**Rattus norvegicus Slc25a5 (ADP/ATP translocase 2)**

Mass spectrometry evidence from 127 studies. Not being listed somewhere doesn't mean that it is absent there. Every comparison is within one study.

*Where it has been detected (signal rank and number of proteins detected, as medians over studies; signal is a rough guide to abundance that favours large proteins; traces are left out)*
• kidney tubules	#4 of 5900 (1 study)
• glomerulus	#5 of 6200 (1 study)
• atrial cardiomyocytes	#16 of 4400 (1 study)
• oligodendrocyte precursor cells	#17 of 3400 (1 study)
• kidney	#18 of 4000 (6 studies, 7 to 120)
• neocortex	#23 of 3300 (1 study)
• cerebral cortex	#27 of 3900 (1 study)
• INS-1 832/13 cells	#32 of 3200 (1 study)
• INS-1E cells	#47 of 6300 (2 studies, 41 to 53)
• INS-1 cells	#44 of 5000 (1 study)
• nucleus accumbens	#50 of 5900 (2 studies, 10 to 89)
• bone marrow mesenchymal stromal cells	#58 of 7300 (1 study)
• RCS cells	#44 of 3400 (1 study)
• trigeminal ganglion	#58 of 4800 (1 study)
• spinal cord	#75 of 5500 (4 studies, 26 to 230)
• primary hepatocytes	#47 of 2200 (1 study)
• brain	#60 of 3200 (9 studies, middle half 36 to 120)
• medial prefrontal cortex	#72 of 4500 (1 study)
• prostate	#78 of 3900 (1 study)
• biotube graft	#53 of 1600 (1 study)
• colon	#59 of 1800 (1 study)
• primitive heart tube	#130 of 7100 (1 study)
• frontal cortex	#120 of 5800 (2 studies, 92 to 150)
• liver	#94 of 3000 (14 studies, middle half 59 to 130)
• NR8383 cells	#100 of 3700 (2 studies, 61 to 150)
• medial amygdala	#120 of 4500 (1 study)
• right atrium	#140 of 5700 (1 study)
• left atrium	#140 of 5600 (1 study)
• left ventricle	#150 of 5400 (1 study)
• cerebellar white matter	#140 of 4900 (1 study)
• hippocampus	#130 of 3800 (10 studies, middle half 37 to 200)
• heart primordium	#190 of 7200 (1 study)
• heart ventricle	#110 of 2100 (1 study)
• cortical neurons	#140 of 3300 (2 studies, 76 to 200)
• heart	#110 of 2100 (13 studies, middle half 41 to 260)
• liver microtissues	#73 of 880 (1 study)
• cerebellum molecular layer	#180 of 5100 (1 study)
• right ventricle	#140 of 3200 (2 studies, 110 to 180)
• PC12 cells	#160 of 3600 (1 study)
• submandibular gland	#180 of 4700 (1 study)
• cultured neuronal cells	#220 of 6300 (1 study)
• testis	#150 of 3000 (4 studies, 43 to 580)
• lateral septum	#170 of 3800 (1 study)
• lung	#210 of 5100 (3 studies, 120 to 560)
• cardiomyocytes	#190 of 3500 (4 studies, 82 to 250)
• spinal dorsal horn	#140 of 1700 (1 study)
• ovary	#160 of 2400 (1 study)
• NR8383 macrophages	#130 of 1300 (1 study)
• skin	#130 of 780 (1 study)
• cochlea	#230 of 2000 (1 study)
• blood	#190 of 1400 (1 study)
• spleen	#300 of 2600 (1 study)
• astrocytes	#280 of 2200 (2 studies, 240 to 310)
• heart left ventricle	#350 of 3300 (5 studies, 110 to 380)
• ependymal cells	#230 of 1100 (1 study)
• cardiomyocyte-neuron co-culture	#410 of 2500 (1 study)
• C6 cells	#270 of 1100 (2 studies, 140 to 400)
• tendon	#130 of 220 (1 study)
• thymus	#610 of 3800 (1 study)
• Sertoli cells	#670 of 4400 (1 study)
• cardiac fibroblasts	#580 of 2800 (1 study)
• retina	#250 of 520 (2 studies, 170 to 340)
• skeletal muscle	#570 of 2600 (2 studies, 39 to 1100)
• periodontal ligament	#360 of 600 (1 study)
• neurointermediate lobe of pituitary	#1300 of 7400 (2 studies, 1200 to 1400)
• plantaris muscle	#600 of 1100 (1 study)
• urine	#950 of 1900 (1 study)
• spermatocytes	#1600 of 4300 (1 study)
• spermatids	#2000 of 4200 (1 study)

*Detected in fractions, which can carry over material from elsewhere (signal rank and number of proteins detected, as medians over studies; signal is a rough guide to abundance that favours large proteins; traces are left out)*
• INS-1E cells, membranes	#9 of 9300 (1 study)
• INS-1E cells, nucleus	#15 of 9300 (1 study)
• kidney, mitochondria	#7 of 810 (1 study)
• right ventricle, mitochondria	#17 of 2500 (1 study)
• striatum, membranes	#28 of 2400 (1 study)
• liver, microsomes	#57 of 5400 (1 study)
• hippocampus, synaptosomes	#36 of 2100 (1 study)
• frontal cortex, synaptosomes	#80 of 6700 (1 study)
• hippocampus, synaptoneurosomes	#62 of 3800 (1 study)
• prefrontal cortex, synaptosomes	#60 of 1800 (1 study)
• forebrain, postsynaptic density lattice	#41 of 360 (1 study)
• spermatids, manchette	#89 of 1700 (1 study)
• L6 myoblasts, membranes	#200 of 6200 (1 study)
• PC12 cells, culture medium	#150 of 1200 (1 study)
• heart, mitochondria	#160 of 790 (1 study)
• cultured neurons, membranes	#300 of 2300 (1 study)
• cardiomyocytes, membranes and myofilaments	#270 of 1500 (1 study)

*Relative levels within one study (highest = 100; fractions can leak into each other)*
• skeletal muscle 100, heart 82, brain 65, kidney 56, down to spleen 8
• kidney 100, testis 14, lung 13, skeletal muscle 6
• kidney 100, brain 85, liver 48, testis 30
• fractions of INS-1E cells: nucleus 100, membranes 64, whole 24, cytoplasm 1

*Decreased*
• Tbx18 transduction vs GFP transduction [neonatal rat ventricular myocytes in culture]: 1.4× (n=5)

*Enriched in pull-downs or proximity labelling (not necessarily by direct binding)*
• AKAP2 immunoprecipitation vs control IgG [anti-AKAP2 immunoprecipitations from primary rat cardiac fibroblasts]: 2.5× (n=3)
• UV crosslinking vs no UV, after pacSph labelling [streptavidin pull-downs of pacSph-labelled sphingolipid-protein complexes from Sgpl1-knockout rat Ins1E cells]: 3.4× (n=4, technical repeats)
• Tent5a wild-type pull-down vs uninduced control pull-down [anti-HA pull-downs from rat INS-1E cells]: 8.8× (n=4)
• catalytically inactive Tent5a M1 pull-down vs uninduced control pull-down [anti-HA pull-downs from rat INS-1E cells]: 18× (n=4)

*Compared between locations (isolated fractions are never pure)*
• outer fraction vs inner fraction [decellularized extracellular matrix from adult Sprague-Dawley rat adrenal cortex]: 4.7× lower (n=6)
• brain vs liver [Rattus norvegicus]: 1.9× higher (n=3)
• C6 glioma cells vs astrocytes [Rattus norvegicus]: 1.7× higher (n=11)
• cardiac fibroblasts vs cardiomyocytes [Rattus norvegicus]: 2.7× lower (n=3)
• defect callus with scaffold vs contralateral bone, diabetic rats, 21 days [femoral bone tissue of rats]: 1.4× lower (n=4)
• cytoplasm vs total lysate [Rattus norvegicus INS-1E cells]: 54× lower (n=3)
• membrane fraction vs total lysate [Rattus norvegicus INS-1E cells]: 2.2× higher (n=3)
• nucleus vs total lysate [Rattus norvegicus INS-1E cells]: 4× higher (n=3)
• kidney vs lung [Rattus norvegicus]: 5.4× higher (n=8, technical repeats)
• kidney vs liver [Rattus norvegicus]: 2× higher (n=3)
• liver vs brain [Rattus norvegicus]: 2.8× lower (n=8, technical repeats)
• lung vs kidney [Rattus norvegicus]: 8× lower (n=4)
• skeletal muscle vs liver, both fresh frozen [Rattus norvegicus]: 13× lower (n=4)
• leg muscle vs kidney [Rattus norvegicus]: 16× lower (n=4)
• testis vs liver, both fresh frozen [Rattus norvegicus]: 2.2× lower (n=4)
• testis vs kidney [Rattus norvegicus]: 7× lower (n=4)
• testis vs liver [Rattus norvegicus]: 1.5× lower (n=3)

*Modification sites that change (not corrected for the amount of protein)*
• T84 phosphorylation (Q09073): cyclosporine A (3 weeks) vs saline vehicle [kidney of Wistar rats]: 1.4× lower (n=4)